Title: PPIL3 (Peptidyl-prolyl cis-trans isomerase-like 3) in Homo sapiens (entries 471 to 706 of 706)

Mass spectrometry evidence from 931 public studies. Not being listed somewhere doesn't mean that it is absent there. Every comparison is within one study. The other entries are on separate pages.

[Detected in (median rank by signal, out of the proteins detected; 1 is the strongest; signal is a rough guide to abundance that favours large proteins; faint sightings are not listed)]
* PSN1 cells | #3900 of 8900 (1 study)
* Hep3B2.1-7 cells | #3300 of 6600 (1 study)
* SK-N-BE(2) cells (Homo sapiens with Human alphaherpesvirus 3) | #3100 of 5600 (1 study)
* kidney tubulointerstitium | #3400 of 6800 (1 study)
* pelvis | #3100 of 5400 (1 study)
* HSMM-C3 cells | #2700 of 4100 (1 study)
* EOL-1 cells | #3200 of 5900 (1 study)
* synovial membrane | #3500 of 7000 (1 study)
* 451Lu cells | #2600 of 4000 (1 study)
* femoral artery | #2500 of 3600 (1 study)
* HFF-1 cells (Homo sapiens with Human betaherpesvirus 5) | #3000 of 5100 (1 study)
* bronchial epithelial cells (Homo sapiens with Severe acute respiratory syndrome coronavirus 2) | #3100 of 5400 (1 study)
* A375R cells | #3200 of 5600 (1 study)
* HPAC cells | #3300 of 6100 (1 study)
* bronchial epithelial cells (Homo sapiens with Severe acute respiratory syndrome-related coronavirus) | #3100 of 5400 (1 study)
* WaGa cells (Homo sapiens with Merkel cell polyomavirus) | #2700 of 4200 (1 study)
* colorectal adenoma | #3000 of 5200 (2 studies, 2700 to 3400)
* GAMG cells | #3600 of 7400 (1 study)
* MCF10A cells | #3500 of 6800 (4 studies, 3400 to 3800)
* pleura | #3100 of 5500 (1 study)
* ES-2 cells | #2900 of 4800 (1 study)
* liver sinusoidal endothelial cells | #3500 of 6800 (1 study)
* AGS cells | #3100 of 5300 (3 studies, 3000 to 3400)
* A549-hACE2 cells | #3500 of 6700 (1 study)
* SK-OV-3 cells | #3000 of 4800 (1 study)
* gingival fibroblasts (Homo sapiens with Human alphaherpesvirus 1) | #3100 of 5200 (1 study)
* VCaP cells | #3400 of 6300 (2 studies, 2500 to 4200)
* Kasumi-1 cells | #2900 of 4500 (3 studies, 1900 to 2900)
* pancreatic islets | #3100 of 5200 (2 studies, 2000 to 4200)
* Huh7 cells (Homo sapiens with SARS coronavirus) | #3400 of 6500 (1 study)
* TIG-3 cells | #3500 of 6700 (1 study)
* Capan-2 cells | #3000 of 4900 (1 study)
* A549-ACE2 cells (Homo sapiens with Severe acute respiratory syndrome-related coronavirus) | #3200 of 5700 (1 study)
* kidney endothelial cells | #4000 of 8500 (1 study)
* A549-hACE2 cells (Homo sapiens with Severe acute respiratory syndrome coronavirus 2) | #3500 of 6700 (1 study)
* HUVEC | #3500 of 6500 (5 studies, 2500 to 4100)
* osteosarcoma cells | #3700 of 7100 (1 study)
* skin-derived mast cells | #2800 of 4100 (1 study)
* HFFF2 cells (Homo sapiens with Human betaherpesvirus 5) | #3600 of 6800 (1 study)
* KM12L4a cells | #3300 of 5600 (1 study)
* kidney tubular epithelial cells | #4200 of 9200 (1 study)
* colon goblet cells | #3600 of 6800 (1 study)
* BE(2)-C cells | #3300 of 5400 (2 studies, 2300 to 4200)
* PNT1A cells | #3200 of 5300 (1 study)
* A431 cells | #3500 of 6200 (2 studies, 2700 to 4300)
* valve interstitial cells | #3900 of 7600 (1 study)
* mammary epithelial and breast cancer cell lines | #2900 of 4300 (1 study)
* Mono-Mac-6 cells | #3500 of 6000 (1 study)
* MOLM-13 cells | #3400 of 5800 (3 studies, 680 to 3900)
* PANC-1 cells | #3800 of 7200 (4 studies, 2200 to 4300)
* MDA-MB-468 cells | #4200 of 8800 (2 studies, 3200 to 5200)
* BJ-5ta cells | #3600 of 6400 (1 study)
* vertebra | #3400 of 5700 (1 study)
* pancreas | #3600 of 6300 (2 studies, 3100 to 4100)
* Huh7 cells (Homo sapiens with MERS coronavirus) | #3800 of 6900 (1 study)
* Caco-2 cells (Homo sapiens with Severe acute respiratory syndrome coronavirus 2) | #3300 of 5200 (3 studies, 2900 to 4700)
* N/TERT-1 keratinocytes | #3800 of 6900 (1 study)
* aortic smooth muscle cells | #3300 of 5300 (1 study)
* placenta barrier model | #3900 of 7000 (1 study)
* dentate gyrus | #3200 of 4900 (1 study)
* renal proximal tubular epithelial cells (Homo sapiens with BK polyomavirus) | #3700 of 6400 (1 study)
* renal proximal tubular epithelial cells | #3700 of 6400 (1 study)
* exocrine pancreas parenchyma | #3600 of 5900 (1 study)
* HPAF-II cells | #3300 of 4900 (1 study)
* HUVEC-CS cells | #3600 of 5900 (1 study)
* SW1990 cells | #3900 of 7000 (1 study)
* pancreatic neuroendocrine neoplasm | #3900 of 7000 (1 study)
* iPSC-derived macrophages | #4000 of 7200 (2 studies, 3200 to 4800)
* skull | #3300 of 5100 (1 study)
* dermal microvascular endothelial cells | #3800 of 6700 (2 studies, 3400 to 4200)
* ARPE-19 cells | #3800 of 6600 (2 studies, 2700 to 4900)
* choroid plexus organoids | #3700 of 6300 (1 study)
* enteroids | #3700 of 6300 (1 study)
* iPSC-derived endothelial cells | #3900 of 6700 (1 study)
* SK-MEL-239 cells | #3300 of 4700 (1 study)
* KURAMOCHI cells | #3400 of 5100 (1 study)
* MM6 cells | #3700 of 5900 (1 study)
* iPSC-derived myoblasts | #3600 of 5700 (1 study)
* NIH:OVCAR-3 cells | #3400 of 4900 (1 study)
* kidney cortex | #3800 of 6200 (1 study)
* MAST109 cells | #4500 of 8700 (1 study)
* osteoblasts | #4100 of 7100 (1 study)
* MDA-MB-231-LM2 cells | #3600 of 5600 (1 study)
* Hs 578T cells | #3600 of 5600 (2 studies, 3500 to 3700)
* LNCaP AI cells | #4000 of 6700 (1 study)
* SaOS-2 cells | #4000 of 7000 (1 study)
* iPSC-derived cardiac cells | #4000 of 6800 (1 study)
* SK-MEL-147 cells | #4300 of 8000 (1 study)
* astrocytes (Homo sapiens with Severe acute respiratory syndrome coronavirus 2) | #3600 of 5600 (1 study)
* Mast97 cells | #4600 of 8700 (1 study)
* urothelial cells | #4300 of 7500 (1 study)
* urothelial cells (Homo sapiens with BK polyomavirus) | #4300 of 7500 (1 study)
* blood outgrowth endothelial cells | #4500 of 8300 (1 study)
* OCI-AML5 cells | #3800 of 5900 (1 study)
* vertebra bone marrow | #3700 of 5400 (1 study)
* astrocytes (Homo sapiens with Human immunodeficiency virus 1 with Severe acute respiratory syndrome coronavirus 2) | #3700 of 5600 (1 study)
* A549 cells (Homo sapiens with Human adenovirus C serotype 5) | #3800 of 5600 (1 study)
* KYSE-270 cells | #4600 of 8300 (1 study)
* EGI-1 cells | #3900 of 5800 (1 study)
* PEO1 cells | #4000 of 6300 (1 study)
* H460 cells | #4100 of 6500 (1 study)
* granulosa cells | #3900 of 5700 (1 study)
* astrocytes | #3800 of 5600 (1 study)
* KCNR cells | #4800 of 8700 (1 study)
* GSC456 glioblastoma stem cells | #4300 of 7000 (1 study)
* midbrain organoids | #4100 of 6300 (1 study)
* BT-549 cells | #4400 of 7200 (2 studies, 4300 to 4600)
* hepatic stellate cells | #4200 of 6400 (1 study)
* metastatic pancreatic ductal adenocarcinoma tumor | #4400 of 7000 (1 study)
* Caco-2 cells | #4700 of 7400 (1 study)
* organotypic epidermis | #4500 of 6700 (1 study)
* K029A cells | #4500 of 6600 (1 study)
* COR-L24 cells | #5100 of 8500 (1 study)
* SU.86.86 cells | #4900 of 7900 (1 study)
* BLM cells | #4900 of 7700 (1 study)
* foreskin fibroblasts | #4800 of 7200 (1 study)
* embryoid bodies | #4900 of 7200 (1 study)
* endothelial colony forming cells | #5400 of 8300 (1 study)
* THP-1 macrophages (Homo sapiens with Vaccinia virus) | #5000 of 7200 (1 study)

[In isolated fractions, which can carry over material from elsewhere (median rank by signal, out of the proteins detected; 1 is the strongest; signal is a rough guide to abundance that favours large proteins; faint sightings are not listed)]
* SW480 cells, culture medium | #460 of 5100 (1 study)
* blood, depleted of abundant proteins | #290 of 1100 (1 study)
* SU-DHL-5 cells, chromatin | #570 of 3400 (1 study)
* LS1034 cells, culture medium | #830 of 5700 (1 study)
* IMR-90 cells, soluble fraction | #970 of 7100 (1 study)
* HEK293F cells, cytosol | #630 of 2900 (1 study)
* THP-1 cells, culture medium | #580 of 2000 (1 study)
* brain white matter, myelin | #1000 of 4600 (1 study)
* HEK293 cells, chromatin | #1200 of 4500 (1 study)
* lung cancer cell lines, culture medium | #1100 of 4100 (1 study)
* pancreatic cancer cell lines, culture medium | #1200 of 4100 (1 study)
* colorectal cancer cell lines, culture medium | #1200 of 4100 (1 study)
* spinal cord, synaptoneurosomes | #1500 of 5500 (1 study)
* HEK293F cells, nucleus | #1500 of 5100 (1 study)
* fibroblasts, cytosol (Homo sapiens with Murine respirovirus) | #1700 of 5900 (1 study)
* fibroblasts, cytosol | #1800 of 6100 (1 study)
* engineered vascular tissue, ECM-enriched extract (guanidine) | #2100 of 7800 (1 study)
* angular gyrus, sarkosyl-insoluble fraction | #2200 of 7500 (1 study)
* engineered vascular tissue, soluble extract | #2400 of 8100 (1 study)

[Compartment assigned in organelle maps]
* cytosol | U2OS cells, HEK293 cells, SGBS adipocytes, SGBS preadipocytes, A549 cells
* nucleus | Flp-In 293 cells

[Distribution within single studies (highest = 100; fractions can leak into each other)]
* haematopoietic and lymphoid cancer cell lines 100, large intestine cancer cell lines 50, autonomic ganglia cancer cell lines 47, kidney cancer cell lines 42, down to pleura cancer cell lines 23
* MDA-MB-157 cells 100, HCC1143 cells 86, T47D cells 86, BT-20 cells 79, down to SUM149PT cells 48
* HCC1937 cells 100, HCC1599 cells 67, SUM185PE cells 59, MDA-MB-231 cells 59, down to HCC2157 cells 33
* RKO cells 100, HT-29 cells 52, induced pluripotent stem cells 36
* embryonic stem cells 100, embryoid bodies 95, foreskin fibroblasts 39
* embryonic stem cells 100, embryoid bodies 95, foreskin fibroblasts 43
* RS4;11 cells 100, SKM-1 cells 94, HEL92.1.7 cells 71, ML-2 cells 64, down to ME-1 cells 23
* SH-4 cells 100, A375 cells 56, RPMI-7951 cells 56, SK-MEL-1 cells 44, down to G-361 cells 36
* TT cells 100, KYSE-270 cells 42, SU.86.86 cells 37, COR-L24 cells 35
* induced pluripotent stem cells 100, iPSC-derived endothelial cells 35, HUVEC 33
* SNU-387 cells 100, HepG2 cells 91, Hep3B cells 79, PH5CH hepatocytes 67, down to PLC/PRF/5 cells 37
* MIA PaCa-2 cells 100, AsPC-1 cells 97, Panc 10.05 cells 73, HPAC cells 51, down to SW1990 cells 36
* SNU-387 cells 100, HepG2 cells 91, PH5CM-LTb1 cells 80, Hep3B cells 79, down to PLC/PRF/5 cells 37

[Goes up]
* inflamed Crohn's disease vs non-IBD control [colon mucosa from surgical resections of humans]: 2.1-fold (n=8)
* Plasmax vs DMEM culture medium [human CRL-1620 brain cancer cells]: 2-fold (n=3)
* Plasmax vs EMEM culture medium [human CRL-1620 brain cancer cells]: 1.9-fold (n=3)
* FBL knockdown vs scrambled control, 96 h [cultured human cells]: 1.3-fold (n=3)
* 30 days of differentiation vs undifferentiated stem cells [human neocortex-derived neuroepithelial stem cell cultures]: 1.7-fold (n=3)
* 60 days of differentiation vs undifferentiated stem cells [human neocortex-derived neuroepithelial stem cell cultures]: 1.6-fold (n=3)
* 90 days of differentiation vs undifferentiated stem cells [human neocortex-derived neuroepithelial stem cell cultures]: 2-fold (n=3)
* FAM134C-GFP rescue vs double knockout without rescue [human H9 embryonic stem cell-derived induced neurons at day 12 of differentiation]: 1.5-fold (n=3)
* day 14 of neuronal differentiation vs undifferentiated iPSCs [human KOLF2.1J iPSCs differentiated into neurons in culture]: 1.9-fold (n=5)
* day 21 of neuronal differentiation vs undifferentiated iPSCs [human KOLF2.1J iPSCs differentiated into neurons in culture]: 1.6-fold (n=5)
* day 28 of neuronal differentiation vs undifferentiated iPSCs [human KOLF2.1J iPSCs differentiated into neurons in culture]: 1.5-fold (n=5)
* long-term estrogen-deprived (LTED) vs parental, both serum-starved and unstimulated [human MCF7 breast cancer cells]: 1.6-fold (n=3)
* long-term estrogen-deprived (LTED) cells in their own estrogen-free medium vs parental cells in normal medium [human MCF7 breast cancer cells]: 1.6-fold (n=3)
* 100 nM crenolanib vs DMSO control [extracellular vesicles secreted by human MOLM-14 acute myeloid leukemia cells]: 1.7-fold (n=3)
* 10 nM crenolanib plus 50 nM HPI-1 vs DMSO control [extracellular vesicles secreted by human MOLM-14 acute myeloid leukemia cells]: 1.4-fold (n=3)

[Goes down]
* EBV infection (2 days) vs uninfected [primary B cells isolated from human peripheral blood and cultured]: 1.4-fold (n=3)
* EBV infection (4 days) vs uninfected [primary B cells isolated from human peripheral blood and cultured]: 1.6-fold (n=3)
* EBV infection (7 days) vs uninfected [primary B cells isolated from human peripheral blood and cultured]: 1.8-fold (n=3)
* EBV infection (14 days) vs uninfected [primary B cells isolated from human peripheral blood and cultured]: 1.7-fold (n=3)
* EBV infection (28 days) vs uninfected [primary B cells isolated from human peripheral blood and cultured]: 1.9-fold (n=3)
* c9+FTLD-TDP vs healthy control [brain tissue from human donors]: 2.2-fold (n=10)
* Alzheimer's disease (Braak 4-6) vs non-demented controls (Braak 0-3) [frontal cortex tissue homogenates from human donors]: 1.6-fold (n=30)
* cerebral amyloid angiopathy vs non-demented controls (Braak 0-3) [frontal cortex tissue homogenates from human donors]: 2.2-fold (n=5)
* 5 µM FRB44 vs untreated [patient-derived GNS166 glioma stem cells cultured as adherent neural stem cell cultures]: 1.5-fold (n=4)
* chronic heat stress 39 °C for 4 days vs 37 °C, wild type [human HEK293T cells]: 1.5-fold (n=3)
* MG132 vs DMSO in complete medium [human HEK293T cells]: 1.6-fold (n=4)
* MG132 vs DMSO in cysteine-free medium [human HEK293T cells]: 1.6-fold (n=4)
* HCMV infection (72 h) vs mock, in wild-type cells [human HFF-1 foreskin fibroblasts]: 1.5-fold (n=4)
* MG132 (from 2 h after infection) vs no MG132, in vaccinia virus infection at 12 h [human HFFF-TERT fibroblasts]: 1.4-fold (n=3)
* induced hepatocytes vs iPSCs, both control [induced hepatocytes differentiated from human iPSCs in culture vs human induced pluripotent stem cells]: 1.6-fold (n=5)
* Ngn2-induced neurons (18 days) vs hiPSCs [human hiPSC-derived Ngn2-induced neurons vs human hiPSCs]: 1.9-fold (n=2)
* iPSC 201B7 vs parental dermal fibroblasts [human induced pluripotent stem cells 201B7 vs human dermal fibroblasts HDF1388 in culture]: 2.3-fold (n=3)
* day 60 vs day 5 of maturation, cTnC D65A mutant [human iPSC-derived cardiomyocytes]: 3.7-fold (n=3)
* iPSC-derived endothelial cells (day 21) vs undifferentiated iPSCs [human iPSC-derived endothelial cells vs human induced pluripotent stem cells]: 2.4-fold (n=3)
* day 5 vs day 0 of doxycycline-induced NGN3 differentiation [human NGN3-inducible iPSC-derived neurons (NGN3m line) differentiated in culture]: 1.8-fold (n=3)
* day 5 vs day 3 of doxycycline-induced NGN3 differentiation [human NGN3-inducible iPSC-derived neurons (NGN3m line) differentiated in culture]: 1.5-fold (n=3)
* day 7 of differentiation vs day 0 iPSCs [human Ff-I01 iPSCs differentiated into hepatocyte-like cells in 2D culture]: 1.8-fold (n=3)
* day 9 of differentiation vs day 0 iPSCs [human Ff-I01 iPSCs differentiated into hepatocyte-like cells in 2D culture]: 2.2-fold (n=3)
* day 11 of differentiation vs day 0 iPSCs [human Ff-I01 iPSCs differentiated into hepatocyte-like cells in 2D culture]: 2.6-fold (n=3)
* day 13 of differentiation vs day 0 iPSCs [human Ff-I01 iPSCs differentiated into hepatocyte-like cells in 2D culture]: 3.1-fold (n=3); this study has 2 more such comparisons
* 100 nM CG-428 (2 h) vs DMSO [human KM-12 colorectal cancer cells]: 1.5-fold (n=3)
* co-culture with neural progenitor cells vs spheroids alone [human MCF-7 breast cancer cells FACS-sorted from 3D spheroids]: 2-fold (n=4)
* sotorasib (5 days) vs DMSO [human pancreatic ductal adenocarcinoma cells]: 1.5-fold (n=3)
* day 59 duct-like organoids vs day 13 pancreatic progenitors [pancreatic cells differentiated in vitro from human embryonic stem cell line HUES8]: 1.3-fold (n=3)
* 5 uM brequinar (24 h) vs DMSO [human PaTu-8988T pancreatic cancer cells]: 1.4-fold (n=3)
* palbociclib alone (enlarged) vs palbociclib plus Torin1 for 6 days [human RPE1 cells arrested in G1 with palbociclib]: 1.5-fold (n=3)
* enlarged cells vs contact-inhibited cells, both in palbociclib for 6 days [human RPE1 cells arrested in G1 with palbociclib]: 1.3-fold (n=3)
* retinoic acid in 10% FBS for 6 days vs undifferentiated [human SH-SY5Y neuroblastoma cells]: 1.5-fold (n=3)
* GPX1 shRNA knockdown vs non-targeting control shRNA [human T-5H-FC#1 myxoid liposarcoma model cells transduced with lentiviral shRNA, grown as adherent monolayer cultures]: 2-fold (n=3)
* PMA-differentiated M0 macrophages vs undifferentiated THP-1 monocytes [PMA-differentiated human THP-1 macrophages vs human THP-1 cells]: 1.5-fold (n=3)
* olaparib vs DMSO, both ARH3 knockout with 90 min H2O2 [chromatin fraction of human U2OS ARH3 knockout cells]: 1.8-fold (n=4)
* H2O2 (60 min) vs untreated [chromatin fraction of human U2OS cells]: 1.5-fold (n=4)
* TBXT-inhibiting DARPin D4 vs control DARPin E3_5, both with non-targeting sgRNA [human UM-Chor1 chordoma cells expressing Cas9]: 1.7-fold (n=3)

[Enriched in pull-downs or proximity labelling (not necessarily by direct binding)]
* BirA*-TLK2 pull-down vs BirA* alone [streptavidin pull-downs of biotinylated proteins from human AD-293 cells transiently expressing BirA* fusions, grown with biotin]: 2.9-fold (n=9)
* TCL1A antibody pull-down vs IgG isotype control [immunoprecipitates from human chronic lymphocytic leukemia cells vs immunoprecipitates from human B-cell lysates]: quantified only in CLL TCL1A IP (n=3)
* BirA*-ARGLU1 pull-down vs BirA* alone, both vehicle-treated [BioID streptavidin pull-downs of BirA*-ARGLU1 from human Flp-In T-REx 293 cells vs streptavidin pull-downs of BirA* control from human Flp-In T-REx 293 cells]: 45-fold (n=2)
* BirA*-GR pull-down vs BirA* alone, both with dexamethasone [BioID streptavidin pull-downs of BirA*-GR from human Flp-In T-REx 293 cells vs streptavidin pull-downs of BirA* control from human Flp-In T-REx 293 cells]: 12-fold (n=2)
* anti-IGF2BP3 pull-down vs control IgG, DMSO vehicle [anti-IGF2BP3 or control IgG immunoprecipitates from human HCT116 cells]: quantified only in IGF2BP3 DMSO (n=3)
* anti-IGF2BP3 pull-down vs control IgG, tunicamycin [anti-IGF2BP3 or control IgG immunoprecipitates from human HCT116 cells]: quantified only in IGF2BP3 tunicamycin (n=3)
* anti-IGF2BP3 pull-down with RNase wash vs control IgG, DMSO vehicle [anti-IGF2BP3 or control IgG immunoprecipitates from human HCT116 cells]: quantified only in IGF2BP3 DMSO RNase (n=3)
* nsp1-BioID2 pull-down vs BioID2-HA control pull-down [streptavidin pull-downs of biotinylated proteins from human HEK293 cells expressing BioID2 fusions]: quantified only in nsp1-BioID2 (n=2)
* SH-SZT2 pull-down (starved) vs SH-GFP pull-down [anti-Strep pull-downs from human HEK293 Flp-In T-REx cells inducibly expressing SH-tagged bait]: quantified only in SZT2 starved (n=6)
* EHMT2-BirA*Flag pull-down vs BirA*Flag alone [streptavidin pull-downs from human HEK293 cells]: 5.7-fold (n=3)
* BirA*Flag-tLT330 pull-down vs BirA*Flag alone [streptavidin pull-downs from human HEK293 cells]: 3.5-fold (n=3)
* tLT330-BirA*Flag pull-down vs BirA*Flag alone [streptavidin pull-downs from human HEK293 cells]: 6.5-fold (n=3)
* K57A-Rlig1 pull-down vs bead control, unstressed cells [pull-downs with recombinant K57A-Rlig1 from lysates of human HEK293 Rlig1-knockout cells vs pull-downs with beads alone from lysates of human HEK293 Rlig1-knockout cells]: quantified only in K57A-Rlig1 (n=3)
* TRMT112-BirA* pull-down vs BirA* alone [BioID streptavidin pull-downs from human HEK293T cells]: 3.8-fold (n=5)
* Flag-p62 pull-down vs empty vector pull-down [anti-Flag pull-downs from human HEK293T cells]: quantified only in Flag-p62 (n=3)
* SRSF7-GFP pull-down vs GFP alone, both with DMSO-free untreated cells [anti-GFP pull-downs from human MDA-MB-231 cells expressing SRSF7-GFP vs anti-GFP pull-downs from human MDA-MB-231 cells expressing GFP]: 9.4-fold (n=4)
* TLR7 probe vs IgG control [streptavidin pull-downs of cell-surface proximity-labelled human MEL562 melanoma cells]: quantified only in TLR7 probe (n=3)
* C/EBPα p42-BirA vs BirA alone [neutravidin pull-downs of biotinylated proteins from human NB4 cells expressing BirA ligase]: 4.4-fold (n=8)
* C/EBPα p30-BirA vs BirA alone [neutravidin pull-downs of biotinylated proteins from human NB4 cells expressing BirA ligase]: 2.8-fold (n=4)

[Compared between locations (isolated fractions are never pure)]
* nucleus vs cytosol, resting cells [Homo sapiens CD4+ T cells]: 1.7-fold lower (n=3)
* membrane/organelle fraction vs cytosol, resting cells [Homo sapiens CD4+ T cells]: 2.2-fold lower (n=3)
* isolated cerebral vessels vs bulk cortical tissue [cortical brain tissue of healthy adult humans]: 5.4-fold lower (n=4)
* foreskin fibroblasts vs H9 embryonic stem cells [Homo sapiens]: 2.6-fold lower (n=3)
* foreskin fibroblasts vs HS980 embryonic stem cells [Homo sapiens]: 2.3-fold lower (n=3)
* nuclear vs cytoplasmic fraction, mock-infected [Homo sapiens foreskin fibroblasts]: 2.5-fold higher (n=3)
* nuclear fraction vs cytoplasmic fraction [Homo sapiens HEK293F cells]: 2-fold higher (n=4)
* HUVECs vs iPSCs [Homo sapiens]: 2.9-fold lower (n=3)
* hiPS cells vs HEK293 cells, both carrying inducible KRAB-dCas9 [Homo sapiens]: 2.1-fold higher (n=3)
* KURAMOCHI vs CAOV3 cells [Homo sapiens]: 1.7-fold lower (n=6)
* RKO cells vs iPSCs [Homo sapiens]: 2.8-fold higher (n=3)